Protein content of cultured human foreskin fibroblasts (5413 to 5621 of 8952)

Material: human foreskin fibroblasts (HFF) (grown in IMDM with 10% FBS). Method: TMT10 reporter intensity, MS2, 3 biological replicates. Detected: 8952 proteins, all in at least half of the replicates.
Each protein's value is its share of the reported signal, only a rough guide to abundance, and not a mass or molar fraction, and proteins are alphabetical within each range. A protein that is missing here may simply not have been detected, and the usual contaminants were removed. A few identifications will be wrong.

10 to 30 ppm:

| gene name | name |
| --- | --- |
| ACTR8 | Actin-related protein 8 |
| ADGRE5 | Adhesion G protein-coupled receptor E5 |
| AGAP3 | Arf-GAP with GTPase, ANK repeat and PH domain-containing protein 3 |
| AGTRAP | Type-1 angiotensin II receptor-associated protein |
| ALPK2 | Alpha-protein kinase 2 |
| ANKRD11 | Ankyrin repeat domain-containing protein 11 |
| AP3M2 | AP-3 complex subunit mu-2 |
| ASAP3 | Arf-GAP with SH3 domain, ANK repeat and PH domain-containing protein 3 |
| ATAD5 | ATPase family AAA domain-containing protein 5 |
| ATXN3 | Ataxin-3 |
| ATXN7L3B | Ataxin-7-like protein 3B |
| BBS1 | BBSome complex member BBS1 |
| BCOR | BCL-6 corepressor |
| BLOC1S2 | Biogenesis of lysosome-related organelles complex 1 subunit 2 |
| BTBD2 | BTB/POZ domain-containing protein 2 |
| C12orf57 | Protein C10 |
| C1orf122 | Uncharacterized protein C1orf122 |
| C1orf174 | UPF0688 protein C1orf174 |
| CACUL1 | CDK2-associated and cullin domain-containing protein 1 |
| CASP1/CARD16 | Caspase-1 |
| CDS2 | Phosphatidate cytidylyltransferase 2 |
| CINP | Cyclin-dependent kinase 2-interacting protein |
| CIR1 | Corepressor interacting with RBPJ 1 |
| CISD1 | CDGSH iron-sulfur domain-containing protein 1 |
| CKAP2L | Cytoskeleton-associated protein 2-like |
| CLK3 | Dual specificity protein kinase CLK3 |
| COX15 | Heme A synthase COX15 |
| COX17 | Cytochrome c oxidase copper chaperone |
| CRTC3 | CREB-regulated transcription coactivator 3 |
| CSNK1G3 | Casein kinase I isoform gamma-3 |
| CST3 | Cystatin-C |
| CWC15 | Spliceosome-associated protein CWC15 homolog |
| CYB5R4 | Cytochrome b5 reductase 4 |
| CYBA | Cytochrome b-245 light chain |
| DDHD2 | Triacylglycerol hydrolase DDHD2 |
| DDR1 | Epithelial discoidin domain-containing receptor 1 |
| DDX59 | Probable ATP-dependent RNA helicase DDX59 |
| DNA2 | DNA replication ATP-dependent helicase/nuclease DNA2 |
| DNAJB2 | DnaJ homolog subfamily B member 2 |
| DNAJC25 | DnaJ homolog subfamily C member 25 |
| DNPH1 | 5-hydroxymethyl-dUMP N-hydrolase |
| DTL | Denticleless protein homolog |
| DVL3 | Segment polarity protein dishevelled homolog DVL-3 |
| DYNLT1 | Dynein light chain Tctex-type 1 |
| ELOVL5 | Very long chain fatty acid elongase 5 |
| ESPL1 | Separin |
| EXTL2 | Exostosin-like 2 |
| FAM107B | Protein FAM107B |
| FAM117B | Protein FAM117B |
| FIG4 | Polyphosphoinositide phosphatase |
| FUCA1 | Tissue alpha-L-fucosidase |
| G6PC3 | Glucose-6-phosphatase 3 |
| GATM | Glycine amidinotransferase, mitochondrial |
| GDF15 | Growth/differentiation factor 15 |
| GINS4 | DNA replication complex GINS protein SLD5 |
| GLRX | Glutaredoxin-1 |
| GNAI1 | Guanine nucleotide-binding protein G(i) subunit alpha-1 |
| GPCPD1 | Glycerophosphocholine phosphodiesterase GPCPD1 |
| GTF2A1 | Transcription initiation factor IIA subunit 1 |
| GTF2B | Transcription initiation factor IIB |
| GTF2H2C | General transcription factor IIH subunit 2-like protein |
| GTF2IRD1 | General transcription factor II-I repeat domain-containing protein 1 |
| HDGFL3 | Hepatoma-derived growth factor-related protein 3 |
| HDHD2 | Haloacid dehalogenase-like hydrolase domain-containing protein 2 |
| HMCN1 | Hemicentin-1 |
| HNMT | Histamine N-methyltransferase |
| HSPA12A | Heat shock 70 kDa protein 12A |
| HSPB6 | Heat shock protein beta-6 |
| HSPB8 | Heat shock protein beta-8 |
| IBA57 | Iron-sulfur cluster assembly factor IBA57, mitochondrial |
| ICA1L | Islet cell autoantigen 1-like protein |
| IGF2 | Insulin-like growth factor 2 |
| IGSF1 | Immunoglobulin superfamily member 1 |
| INPP5K | Inositol polyphosphate 5-phosphatase K |
| INTS14 | Integrator complex subunit 14 |
| ISCA2 | Iron-sulfur cluster assembly 2 homolog, mitochondrial |
| KAT5 | Histone acetyltransferase KAT5 |
| KBTBD7 | Kelch repeat and BTB domain-containing protein 7 |
| KCNMA1 | Calcium-activated potassium channel subunit alpha-1 |
| KIF13B | Kinesin-like protein KIF13B |
| KIFAP3 | Kinesin-associated protein 3 |
| KLKB1 | Plasma kallikrein |
| LAMTOR5 | Ragulator complex protein LAMTOR5 |
| LHPP | Phospholysine phosphohistidine inorganic pyrophosphate phosphatase |
| LOXL1 | Lysyl oxidase homolog 1 |
| LRRC14 | Leucine-rich repeat-containing protein 14 |
| LZTR1 | Leucine-zipper-like transcriptional regulator 1 |
| LZTS2 | Leucine zipper putative tumor suppressor 2 |
| MAU2 | MAU2 chromatid cohesion factor homolog |
| MDFIC | MyoD family inhibitor domain-containing protein |
| METTL1 | tRNA (guanine-N(7)-)-methyltransferase |
| METTL14 | N(6)-adenosine-methyltransferase non-catalytic subunit METTL14 |
| METTL5 | rRNA N(6)-adenosine-methyltransferase METTL5 |
| MEX3C | RNA-binding E3 ubiquitin-protein ligase MEX3C |
| MICALL2 | MICAL-like protein 2 |
| MLLT1 | Protein ENL |
| MLX | Max-like protein X |
| MMTAG2 | Multiple myeloma tumor-associated protein 2 |
| MNAT1 | CDK-activating kinase assembly factor MAT1 |
| MPG | DNA-3-methyladenine glycosylase |
| MPP2 | MAGUK p55 subfamily member 2 |
| MRPL20 | Large ribosomal subunit protein bL20m |
| MRPL54 | Large ribosomal subunit protein mL54 |
| MRPS2 | Small ribosomal subunit protein uS2m |
| MSI2 | RNA-binding protein Musashi homolog 2 |
| MTHFR | Methylenetetrahydrofolate reductase (NADPH) |
| NCOA6 | Nuclear receptor coactivator 6 |
| NEK1 | Serine/threonine-protein kinase Nek1 |
| NEK4 | Serine/threonine-protein kinase Nek4 |
| NIPSNAP2 | Protein NipSnap homolog 2 |
| NPEPL1 | Probable aminopeptidase NPEPL1 |
| NT5C3B | 7-methylguanosine phosphate-specific 5'-nucleotidase |
| NTAN1 | Protein N-terminal asparagine amidohydrolase |
| NUBP1 | Cytosolic Fe-S cluster assembly factor NUBP1 |
| NUDT15 | Nucleotide triphosphate diphosphatase NUDT15 |
| NUDT2 | Bis(5'-nucleosyl)-tetraphosphatase [asymmetrical] |
| ODF2 | Outer dense fiber protein 2 |
| OLFML3 | Olfactomedin-like protein 3 |
| PAFAH2 | Platelet-activating factor acetylhydrolase 2, cytoplasmic |
| PATJ | InaD-like protein |
| PCBD1 | Pterin-4-alpha-carbinolamine dehydratase |
| PCBP4 | Poly(rC)-binding protein 4 |
| PEG10 | Retrotransposon-derived protein PEG10 |
| pk | Protein kinase |
| PLEKHA8 | Pleckstrin homology domain-containing family A member 8 |
| PLEKHG3 | Pleckstrin homology domain-containing family G member 3 |
| PMF1 | Polyamine-modulated factor 1 |
| POGK | Pogo transposable element with KRAB domain |
| POLE2 | DNA polymerase epsilon subunit 2 |
| POMP | Proteasome maturation protein |
| POP4 | Ribonuclease P protein subunit p29 |
| PPP1R37 | Protein phosphatase 1 regulatory subunit 37 |
| PRMT9 | Protein arginine N-methyltransferase 9 |
| PRXL2A | Peroxiredoxin-like 2A |
| PSMC3IP | Homologous-pairing protein 2 homolog |
| PTBP3 | Polypyrimidine tract-binding protein 3 |
| PTDSS1 | Phosphatidylserine synthase 1 |
| PTDSS2 | Phosphatidylserine synthase 2 |
| PYGO2 | Pygopus homolog 2 |
| QTRT2 | Queuine tRNA-ribosyltransferase accessory subunit 2 |
| R3HCC1 | R3H and coiled-coil domain-containing protein 1 |
| RAB28 | Ras-related protein Rab-28 |
| RABL2B/RABL2A | Rab-like protein 2B |
| RAD54B | DNA repair and recombination protein RAD54B |
| RBCK1 | RanBP-type and C3HC4-type zinc finger-containing protein 1 |
| RBFA | Putative ribosome-binding factor A, mitochondrial |
| RBM33 | RNA-binding protein 33 |
| RBM45 | RNA-binding protein 45 |
| RDH13 | Retinol dehydrogenase 13 |
| RGPD5 | RANBP2-like and GRIP domain-containing protein 5/6 |
| RNF25 | E3 ubiquitin-protein ligase RNF25 |
| RRAGA/RRAGB | Ras-related GTP-binding protein A |
| RSRC2 | Arginine/serine-rich coiled-coil protein 2 |
| RXRB | Retinoic acid receptor RXR-beta |
| SEMA4C | Semaphorin-4C |
| SEMA4D | Semaphorin-4D |
| SENP1 | Sentrin-specific protease 1 |
| SH3BGRL2 | SH3 domain-binding glutamic acid-rich-like protein 2 |
| SHCBP1 | SHC SH2 domain-binding protein 1 |
| SIRT3 | NAD-dependent protein deacetylase sirtuin-3, mitochondrial |
| SIX6 | Homeobox protein SIX6 |
| SLC27A1 | Long-chain fatty acid transport protein 1 |
| SLC35F6 | Solute carrier family 35 member F6 |
| SLC39A6 | Zinc transporter ZIP6 |
| SLC7A5 | Large neutral amino acids transporter small subunit 1 |
| SMARCD3 | SWI/SNF-related matrix-associated actin-dependent regulator of chromatin subfamily D member 3 |
| SMG9 | Nonsense-mediated mRNA decay factor SMG9 |
| ST7 | Suppressor of tumorigenicity 7 protein |
| STC2 | Stanniocalcin-2 |
| STEEP1 | STING ER exit protein |
| STON2 | Stonin-2 |
| SURF2 | Surfeit locus protein 2 |
| SVIP | Small VCP/p97-interacting protein |
| TAB2 | TGF-beta-activated kinase 1 and MAP3K7-binding protein 2 |
| TAGLN3 | Transgelin-3 |
| TBL1X | F-box-like/WD repeat-containing protein TBL1X |
| TGFBR2 | TGF-beta receptor type-2 |
| TMED3 | Transmembrane emp24 domain-containing protein 3 |
| TMEFF1 | Tomoregulin-1 |
| TMEM230 | Transmembrane protein 230 |
| TMEM237 | Transmembrane protein 237 |
| TMT1B | Thiol S-methyltransferase TMT1B |
| TONSL | Tonsoku-like protein |
| TRHDE | Thyrotropin-releasing hormone-degrading ectoenzyme |
| TRIM36 | E3 ubiquitin-protein ligase TRIM36 |
| TSPAN3 | Tetraspanin-3 |
| TSPYL1 | Testis-specific Y-encoded-like protein 1 |
| TTC17 | Tetratricopeptide repeat protein 17 |
| TUBGCP4 | Gamma-tubulin complex component 4 |
| TUT1 | Speckle targeted PIP5K1A-regulated poly(A) polymerase |
| UBQLN2 | Ubiquilin-2 |
| UQCRQ | Cytochrome b-c1 complex subunit 8 |
| UXT | Protein UXT |
| VMP1 | Vacuole membrane protein 1 |
| VPS13D | Intermembrane lipid transfer protein VPS13D |
| VWA1 | von Willebrand factor A domain-containing protein 1 |
| WDR47 | WD repeat-containing protein 47 |
| WDR73 | Integrator complex assembly factor WDR73 |
| WDR89 | WD repeat-containing protein 89 |
| XPNPEP3 | Xaa-Pro aminopeptidase 3 |
| ZDHHC20 | Palmitoyltransferase ZDHHC20 |
| ZDHHC5 | Palmitoyltransferase ZDHHC5 |
| ZEB1 | Zinc finger E-box-binding homeobox 1 |
| ZEB2 | Zinc finger E-box-binding homeobox 2 |
| ZFYVE9 | Zinc finger FYVE domain-containing protein 9 |
| ZNF24 | Zinc finger protein 24 |
| ZNF574 | Zinc finger protein 574 |
| ZNF646 | Zinc finger protein 646 |
| ZSWIM8 | Zinc finger SWIM domain-containing protein 8 |